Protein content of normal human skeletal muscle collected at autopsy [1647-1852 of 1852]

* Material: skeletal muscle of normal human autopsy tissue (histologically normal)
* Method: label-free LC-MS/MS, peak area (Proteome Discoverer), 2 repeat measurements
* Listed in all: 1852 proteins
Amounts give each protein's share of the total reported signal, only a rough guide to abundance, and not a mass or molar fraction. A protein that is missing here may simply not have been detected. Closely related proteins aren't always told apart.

1647. RABGGTB – Geranylgeranyl transferase type-2 subunit beta | 4.9 ppm, seen in 1 of 2
1648. TARDBP – TAR DNA-binding protein 43 | 4.9 ppm
1649. UBE2H – Ubiquitin-conjugating enzyme E2 H | 4.9 ppm, seen in 1 of 2
1650. ERO1A – ERO1-like protein alpha | 4.8 ppm
1651. DUSP29 – Dual specificity phosphatase 29 | 4.8 ppm, seen in 1 of 2
1652. MAP7D1 – MAP7 domain-containing protein 1 | 4.8 ppm, seen in 1 of 2
1653. SYNE1 – Nesprin-1 | 4.8 ppm
1654. PDK2 – [Pyruvate dehydrogenase (acetyl-transferring)] kinase isozyme 2, mitochondrial | 4.8 ppm, seen in 1 of 2
1655. RPE – Ribulose-phosphate 3-epimerase | 4.7 ppm, seen in 1 of 2
1656. NTMT1 – N-terminal Xaa-Pro-Lys N-methyltransferase 1 | 4.7 ppm, seen in 1 of 2
1657. UBE3A – Ubiquitin-protein ligase E3A | 4.7 ppm, seen in 1 of 2
1658. UQCC1 – Ubiquinol-cytochrome c reductase complex assembly factor 1 | 4.7 ppm
1659. HBS1L – HBS1-like protein | 4.6 ppm, seen in 1 of 2
1660. SH3GLB1 – Endophilin-B1 | 4.6 ppm
1661. CSNK2B – Casein kinase II subunit beta | 4.5 ppm, seen in 1 of 2
1662. DPP9 – Dipeptidyl peptidase 9 | 4.5 ppm, seen in 1 of 2
1663. EIF3I – Eukaryotic translation initiation factor 3 subunit I | 4.5 ppm
1664. IGHV4-59 – Immunoglobulin heavy variable 4-59 | 4.4 ppm, seen in 1 of 2
1665. RPS28 – Small ribosomal subunit protein eS28 | 4.4 ppm, seen in 1 of 2
1666. SNTB2 – Beta-2-syntrophin | 4.4 ppm, seen in 1 of 2
1667. RPS6KA2 – Ribosomal protein S6 kinase alpha-2 | 4.3 ppm, seen in 1 of 2
1668. D2HGDH – D-2-hydroxyglutarate dehydrogenase, mitochondrial | 4.3 ppm, seen in 1 of 2
1669. TTC1 – Tetratricopeptide repeat protein 1 | 4.3 ppm, seen in 1 of 2
1670. PGAM5 – Serine/threonine-protein phosphatase PGAM5, mitochondrial | 4.3 ppm, seen in 1 of 2
1671. DHRS7 – Dehydrogenase/reductase SDR family member 7 | 4.3 ppm, seen in 1 of 2
1672. RPS6KA3 – Ribosomal protein S6 kinase alpha-3 | 4.3 ppm, seen in 1 of 2
1673. TXNRD2 – Thioredoxin reductase 2, mitochondrial | 4.2 ppm, seen in 1 of 2
1674. G3BP1 – Ras GTPase-activating protein-binding protein 1 | 4.2 ppm
1675. AGO3 – Protein argonaute-3 | 4.2 ppm, seen in 1 of 2
1676. AGO2 – Protein argonaute-2 | 4.2 ppm, seen in 1 of 2
1677. AGO1 – Protein argonaute-1 | 4.2 ppm, seen in 1 of 2
1678. AGO4 – Protein argonaute-4 | 4.2 ppm, seen in 1 of 2
1679. RRAGC – Ras-related GTP-binding protein C | 4.1 ppm, seen in 1 of 2
1680. NDUFS4 – NADH dehydrogenase [ubiquinone] iron-sulfur protein 4, mitochondrial | 4.1 ppm, seen in 1 of 2
1681. TMEM120A – Transmembrane protein 120A | 4.1 ppm, seen in 1 of 2
1682. FERMT1 – Fermitin family homolog 1 | 4.1 ppm, seen in 1 of 2
1683. NDUFAF5 – Arginine-hydroxylase NDUFAF5, mitochondrial | 4 ppm, seen in 1 of 2
1684. NAA25 – N-alpha-acetyltransferase 25, NatB auxiliary subunit | 4 ppm, seen in 1 of 2
1685. UFL1 – E3 UFM1-protein ligase 1 | 3.9 ppm, seen in 1 of 2
1686. DNAJB2 – DnaJ homolog subfamily B member 2 | 3.9 ppm, seen in 1 of 2
1687. RPS17 – Small ribosomal subunit protein eS17 | 3.9 ppm, seen in 1 of 2
1688. TIMM9 – Mitochondrial import inner membrane translocase subunit Tim9 | 3.9 ppm, seen in 1 of 2
1689. DNAJA4 – DnaJ homolog subfamily A member 4 | 3.9 ppm, seen in 1 of 2
1690. VKORC1L1 – Vitamin K epoxide reductase complex subunit 1-like protein 1 | 3.9 ppm
1691. VPS35 – Vacuolar protein sorting-associated protein 35 | 3.9 ppm, seen in 1 of 2
1692. TRDN – Triadin | 3.9 ppm, seen in 1 of 2
1693. AP1M1 – AP-1 complex subunit mu-1 | 3.9 ppm, seen in 1 of 2
1694. UPF1 – Regulator of nonsense transcripts 1 | 3.9 ppm, seen in 1 of 2
1695. BPNT1 – 3'(2'),5'-bisphosphate nucleotidase 1 | 3.8 ppm, seen in 1 of 2
1696. MTARC2 – Mitochondrial amidoxime reducing component 2 | 3.8 ppm, seen in 1 of 2
1697. IARS1 – Isoleucine--tRNA ligase, cytoplasmic | 3.8 ppm, seen in 1 of 2
1698. ESYT2 – Extended synaptotagmin-2 | 3.7 ppm, seen in 1 of 2
1699. FXN – Frataxin, mitochondrial | 3.7 ppm, seen in 1 of 2
1700. GCLC – Glutamate--cysteine ligase catalytic subunit | 3.6 ppm, seen in 1 of 2
1701. RPL18A – Large ribosomal subunit protein eL20 | 3.6 ppm, seen in 1 of 2
1702. ZER1 – Protein zer-1 homolog | 3.6 ppm
1703. TMOD4 – Tropomodulin-4 | 3.6 ppm, seen in 1 of 2
1704. COPB2 – Coatomer subunit beta' | 3.5 ppm, seen in 1 of 2
1705. NOS1 – Nitric oxide synthase 1 | 3.5 ppm, seen in 1 of 2
1706. THEM6 – Protein THEM6 | 3.5 ppm, seen in 1 of 2
1707. DOHH – Deoxyhypusine hydroxylase | 3.5 ppm, seen in 1 of 2
1708. FARSA – Phenylalanine--tRNA ligase alpha subunit | 3.5 ppm, seen in 1 of 2
1709. RANBP1 – Ran-specific GTPase-activating protein | 3.5 ppm, seen in 1 of 2
1710. UBXN1 – UBX domain-containing protein 1 | 3.4 ppm
1711. SCLY – Selenocysteine lyase | 3.4 ppm, seen in 1 of 2
1712. POR – NADPH--cytochrome P450 reductase | 3.3 ppm, seen in 1 of 2
1713. MVP – Major vault protein | 3.3 ppm, seen in 1 of 2
1714. LNPK – Endoplasmic reticulum junction formation protein lunapark | 3.3 ppm, seen in 1 of 2
1715. UBXN6 – UBX domain-containing protein 6 | 3.3 ppm, seen in 1 of 2
1716. STRBP – Spermatid perinuclear RNA-binding protein | 3.3 ppm
1717. ADRM1 – Proteasomal ubiquitin receptor ADRM1 | 3.3 ppm, seen in 1 of 2
1718. EIF1AX – Eukaryotic translation initiation factor 1A, X-chromosomal | 3.3 ppm, seen in 1 of 2
1719. EIF1AY – Eukaryotic translation initiation factor 1A, Y-chromosomal | 3.3 ppm, seen in 1 of 2
1720. IGF2R – Cation-independent mannose-6-phosphate receptor | 3.2 ppm, seen in 1 of 2
1721. ADIPOQ – Adiponectin | 3.2 ppm, seen in 1 of 2
1722. OSBP – Oxysterol-binding protein 1 | 3.2 ppm, seen in 1 of 2
1723. TBC1D17 – TBC1 domain family member 17 | 3.2 ppm, seen in 1 of 2
1724. EPS15L1 – Epidermal growth factor receptor substrate 15-like 1 | 3.1 ppm, seen in 1 of 2
1725. SEC13 – Protein SEC13 homolog | 3.1 ppm, seen in 1 of 2
1726. KIF26B – Kinesin-like protein KIF26B | 3.1 ppm, seen in 1 of 2
1727. ANG – Angiogenin | 3 ppm, seen in 1 of 2
1728. MT-ND5 – NADH-ubiquinone oxidoreductase chain 5 | 3 ppm, seen in 1 of 2
1729. UCHL5 – Ubiquitin carboxyl-terminal hydrolase isozyme L5 | 3 ppm, seen in 1 of 2
1730. ATP5IF1 – ATPase inhibitor, mitochondrial | 3 ppm
1731. MECP2 – Methyl-CpG-binding protein 2 | 2.9 ppm, seen in 1 of 2
1732. ARHGAP1 – Rho GTPase-activating protein 1 | 2.9 ppm, seen in 1 of 2
1733. DNAJA2 – DnaJ homolog subfamily A member 2 | 2.9 ppm, seen in 1 of 2
1734. CHMP4B – Charged multivesicular body protein 4b | 2.9 ppm, seen in 1 of 2
1735. SDR39U1 – Epimerase family protein SDR39U1 | 2.9 ppm
1736. THBS3 – Thrombospondin-3 | 2.8 ppm, seen in 1 of 2
1737. TIMM50 – Mitochondrial import inner membrane translocase subunit TIM50 | 2.8 ppm, seen in 1 of 2
1738. GPC4 – Glypican-4 | 2.8 ppm, seen in 1 of 2
1739. EIF4E – Eukaryotic translation initiation factor 4E | 2.8 ppm, seen in 1 of 2
1740. MARS1 – Methionine--tRNA ligase, cytoplasmic | 2.8 ppm, seen in 1 of 2
1741. EIPR1 – EARP and GARP complex-interacting protein 1 | 2.8 ppm, seen in 1 of 2
1742. LYST – Lysosomal-trafficking regulator | 2.8 ppm, seen in 1 of 2
1743. NEK7 – Serine/threonine-protein kinase Nek7 | 2.7 ppm, seen in 1 of 2
1744. FTH1 – Ferritin heavy chain | 2.7 ppm, seen in 1 of 2
1745. RBBP7 – Histone-binding protein RBBP7 | 2.7 ppm, seen in 1 of 2
1746. RBBP4 – Histone-binding protein RBBP4 | 2.7 ppm, seen in 1 of 2
1747. PRUNE1 – Exopolyphosphatase PRUNE1 | 2.7 ppm, seen in 1 of 2
1748. PALMD – Palmdelphin | 2.7 ppm, seen in 1 of 2
1749. RETREG3 – Reticulophagy regulator 3 | 2.7 ppm, seen in 1 of 2
1750. FAM98A – Protein FAM98A | 2.6 ppm, seen in 1 of 2
1751. ATXN10 – Ataxin-10 | 2.6 ppm, seen in 1 of 2
1752. NDUFB5 – NADH dehydrogenase [ubiquinone] 1 beta subcomplex subunit 5, mitochondrial | 2.6 ppm, seen in 1 of 2
1753. C11orf68 – UPF0696 protein C11orf68 | 2.6 ppm, seen in 1 of 2
1754. IGHV6-1 – Immunoglobulin heavy variable 6-1 | 2.6 ppm, seen in 1 of 2
1755. LTBP4 – Latent-transforming growth factor beta-binding protein 4 | 2.5 ppm, seen in 1 of 2
1756. PANK4 – 4'-phosphopantetheine phosphatase | 2.5 ppm, seen in 1 of 2
1757. GSK3A – Glycogen synthase kinase-3 alpha | 2.5 ppm, seen in 1 of 2
1758. TAB1 – TGF-beta-activated kinase 1 and MAP3K7-binding protein 1 | 2.5 ppm, seen in 1 of 2
1759. BZW1 – eIF5-mimic protein 2 | 2.4 ppm, seen in 1 of 2
1760. MT-ND4 – NADH-ubiquinone oxidoreductase chain 4 | 2.4 ppm, seen in 1 of 2
1761. RNF170 – E3 ubiquitin-protein ligase RNF170 | 2.4 ppm, seen in 1 of 2
1762. GGACT – Gamma-glutamylaminecyclotransferase | 2.3 ppm, seen in 1 of 2
1763. TTC38 – Tetratricopeptide repeat protein 38 | 2.3 ppm, seen in 1 of 2
1764. SRSF1 – Serine/arginine-rich splicing factor 1 | 2.3 ppm, seen in 1 of 2
1765. NUMA1 – Nuclear mitotic apparatus protein 1 | 2.3 ppm, seen in 1 of 2
1766. PDP1 – [Pyruvate dehydrogenase [acetyl-transferring]]-phosphatase 1, mitochondrial | 2.2 ppm, seen in 1 of 2
1767. MRPL21 – Large ribosomal subunit protein bL21m | 2.2 ppm, seen in 1 of 2
1768. PRKG1 – cGMP-dependent protein kinase 1 | 2.2 ppm, seen in 1 of 2
1769. PRKG2 – cGMP-dependent protein kinase 2 | 2.2 ppm, seen in 1 of 2
1770. CCAR2 – Cell cycle and apoptosis regulator protein 2 | 2.1 ppm, seen in 1 of 2
1771. UBA6 – Ubiquitin-like modifier-activating enzyme 6 | 2.1 ppm, seen in 1 of 2
1772. TBC1D4 – TBC1 domain family member 4 | 2.1 ppm, seen in 1 of 2
1773. CTBP1 – C-terminal-binding protein 1 | 2.1 ppm, seen in 1 of 2
1774. WASHC1 – WASH complex subunit 1 | 2.1 ppm, seen in 1 of 2
1775. SNRPB2 – U2 small nuclear ribonucleoprotein B'' | 2.1 ppm, seen in 1 of 2
1776. SNRPA – U1 small nuclear ribonucleoprotein A | 2.1 ppm, seen in 1 of 2
1777. CBR4 – 3-oxoacyl-[acyl-carrier-protein] reductase | 2 ppm, seen in 1 of 2
1778. SEC24C – Protein transport protein Sec24C | 2 ppm
1779. DNAH9 – Dynein axonemal heavy chain 9 | 2 ppm, seen in 1 of 2
1780. DNAH17 – Dynein axonemal heavy chain 17 | 2 ppm, seen in 1 of 2
1781. TRIM25 – E3 ubiquitin/ISG15 ligase TRIM25 | 2 ppm
1782. MRPS27 – Small ribosomal subunit protein mS27 | 2 ppm, seen in 1 of 2
1783. PPP2R5A – Serine/threonine-protein phosphatase 2A 56 kDa regulatory subunit alpha isoform | 2 ppm, seen in 1 of 2
1784. ALYREF – THO complex subunit 4 | 2 ppm, seen in 1 of 2
1785. RUSC2 – AP-4 complex accessory subunit RUSC2 | 2 ppm, seen in 1 of 2
1786. ZYX – Zyxin | 2 ppm, seen in 1 of 2
1787. NT5DC3 – 5'-nucleotidase domain-containing protein 3 | 1.9 ppm, seen in 1 of 2
1788. COA3 – Cytochrome c oxidase assembly factor 3 homolog, mitochondrial | 1.9 ppm, seen in 1 of 2
1789. DRG2 – Developmentally-regulated GTP-binding protein 2 | 1.9 ppm, seen in 1 of 2
1790. DHX15 – ATP-dependent RNA helicase DHX15 | 1.9 ppm, seen in 1 of 2
1791. FAU – Ubiquitin-like FUBI-ribosomal protein eS30 fusion protein | 1.9 ppm, seen in 1 of 2
1792. PPP2R3A – Serine/threonine-protein phosphatase 2A regulatory subunit B'' subunit alpha | 1.9 ppm, seen in 1 of 2
1793. PPP1R3A – Protein phosphatase 1 regulatory subunit 3A | 1.9 ppm, seen in 1 of 2
1794. AP1G1 – AP-1 complex subunit gamma-1 | 1.9 ppm, seen in 1 of 2
1795. SMAD3 – Mothers against decapentaplegic homolog 3 | 1.8 ppm, seen in 1 of 2
1796. SMAD5 – Mothers against decapentaplegic homolog 5 | 1.8 ppm, seen in 1 of 2
1797. USP9X – Ubiquitin carboxyl-terminal hydrolase 9X | 1.8 ppm
1798. PIN4 – Peptidyl-prolyl cis-trans isomerase NIMA-interacting 4 | 1.8 ppm, seen in 1 of 2
1799. HTRA2 – Serine protease HTRA2, mitochondrial | 1.8 ppm, seen in 1 of 2
1800. RNF40 – E3 ubiquitin-protein ligase BRE1B | 1.8 ppm, seen in 1 of 2
1801. PDCD6 – Programmed cell death protein 6 | 1.7 ppm, seen in 1 of 2
1802. NFS1 – Cysteine desulfurase | 1.7 ppm, seen in 1 of 2
1803. COASY – Bifunctional coenzyme A synthase | 1.7 ppm, seen in 1 of 2
1804. PPP1R12B – Protein phosphatase 1 regulatory subunit 12B | 1.7 ppm
1805. HEXB – Beta-hexosaminidase subunit beta | 1.7 ppm, seen in 1 of 2
1806. HECTD1 – E3 ubiquitin-protein ligase HECTD1 | 1.5 ppm, seen in 1 of 2
1807. ATOSA – Atos homolog protein A | 1.5 ppm, seen in 1 of 2
1808. TMX2 – Thioredoxin-related transmembrane protein 2 | 1.5 ppm, seen in 1 of 2
1809. SYNGR2 – Synaptogyrin-2 | 1.5 ppm, seen in 1 of 2
1810. OSGEP – tRNA N6-adenosine threonylcarbamoyltransferase | 1.5 ppm, seen in 1 of 2
1811. C12orf57 – Protein C10 | 1.4 ppm, seen in 1 of 2
1812. CD14 – Monocyte differentiation antigen CD14 | 1.4 ppm, seen in 1 of 2
1813. VPS28 – Vacuolar protein sorting-associated protein 28 homolog | 1.3 ppm, seen in 1 of 2
1814. CARNS1 – Carnosine synthase 1 | 1.3 ppm, seen in 1 of 2
1815. FNTB – Protein farnesyltransferase subunit beta | 1.3 ppm, seen in 1 of 2
1816. CORO6 – Coronin-6 | 1.2 ppm, seen in 1 of 2
1817. CTDNEP1 – CTD nuclear envelope phosphatase 1 | 1.2 ppm, seen in 1 of 2
1818. IL18 – Interleukin-18 | 1.2 ppm, seen in 1 of 2
1819. IGHV3-49 – Immunoglobulin heavy variable 3-49 | 1.2 ppm, seen in 1 of 2
1820. MRC2 – C-type mannose receptor 2 | 1.2 ppm, seen in 1 of 2
1821. CC2D1A – Coiled-coil and C2 domain-containing protein 1A | 1.1 ppm, seen in 1 of 2
1822. LYPLA2 – Acyl-protein thioesterase 2 | 1.1 ppm, seen in 1 of 2
1823. GSDME – Gasdermin-E | 1.1 ppm, seen in 1 of 2
1824. CACNA1F – Voltage-dependent L-type calcium channel subunit alpha-1F | 1.1 ppm, seen in 1 of 2
1825. ECPAS – Proteasome adapter and scaffold protein ECM29 | 1.1 ppm, seen in 1 of 2
1826. COX7A2L – Cytochrome c oxidase subunit 7A2-like, mitochondrial | 1.1 ppm, seen in 1 of 2
1827. SNU13 – NHP2-like protein 1 | 1.1 ppm, seen in 1 of 2
1828. PURB – Transcriptional regulator protein Pur-beta | 1 ppm, seen in 1 of 2
1829. CLIC6 – Chloride intracellular channel protein 6 | 1 ppm, seen in 1 of 2
1830. NGLY1 – Peptide-N(4)-(N-acetyl-beta-glucosaminyl)asparagine amidase | 1 ppm, seen in 1 of 2
1831. MRPS34 – Small ribosomal subunit protein mS34 | 0.98 ppm, seen in 1 of 2
1832. C5 – Complement C5 | 0.98 ppm, seen in 1 of 2
1833. ZFHX3 – Zinc finger homeobox protein 3 | 0.96 ppm, seen in 1 of 2
1834. ATR – Serine/threonine-protein kinase ATR | 0.95 ppm, seen in 1 of 2
1835. PPP2R5E – Serine/threonine-protein phosphatase 2A 56 kDa regulatory subunit epsilon isoform | 0.93 ppm, seen in 1 of 2
1836. COMMD3 – COMM domain-containing protein 3 | 0.91 ppm, seen in 1 of 2
1837. DCPS – m7GpppX diphosphatase | 0.9 ppm, seen in 1 of 2
1838. TRMT11 – tRNA (guanine(10)-N(2))-methyltransferase TRMT11 | 0.89 ppm, seen in 1 of 2
1839. BLMH – Bleomycin hydrolase | 0.88 ppm, seen in 1 of 2
1840. ILKAP – Integrin-linked kinase-associated serine/threonine phosphatase 2C | 0.86 ppm, seen in 1 of 2
1841. CD55 – Complement decay-accelerating factor | 0.81 ppm, seen in 1 of 2
1842. MPDU1 – Mannose-P-dolichol utilization defect 1 protein | 0.8 ppm, seen in 1 of 2
1843. OSBPL11 – Oxysterol-binding protein-related protein 11 | 0.79 ppm, seen in 1 of 2
1844. SHBG – Sex hormone-binding globulin | 0.78 ppm, seen in 1 of 2
1845. CUL4B – Cullin-4B | 0.72 ppm, seen in 1 of 2
1846. DPY30 – Protein dpy-30 homolog | 0.67 ppm
1847. TIMM8B – Mitochondrial import inner membrane translocase subunit Tim8 B | 0.66 ppm, seen in 1 of 2
1848. PIGK – GPI-anchor transamidase | 0.51 ppm, seen in 1 of 2
1849. WDR36 – WD repeat-containing protein 36 | 0.43 ppm, seen in 1 of 2
1850. USP24 – Ubiquitin carboxyl-terminal hydrolase 24 | 0.39 ppm, seen in 1 of 2
1851. CACNA1B – Voltage-dependent N-type calcium channel subunit alpha-1B | 0.23 ppm, seen in 1 of 2
1852. GUCY2C – Guanylyl cyclase C | 0.025 ppm, seen in 1 of 2